**Glutamate 5-kinase (proB) in Proteus mirabilis [B4EUV0]**

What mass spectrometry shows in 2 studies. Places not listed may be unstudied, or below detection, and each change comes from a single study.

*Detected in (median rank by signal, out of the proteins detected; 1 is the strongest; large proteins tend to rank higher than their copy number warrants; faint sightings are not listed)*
cultured cells  rank 540 of 1700 (1 study)
biofilm (Proteus mirabilis with Enterococcus faecalis)  rank 1600 of 5000 (1 study)
biofilm (Proteus mirabilis with Escherichia coli)  rank 1600 of 5300 (1 study)
biofilm (Proteus mirabilis with Escherichia coli with Enterococcus faecalis)  rank 1700 of 5700 (1 study)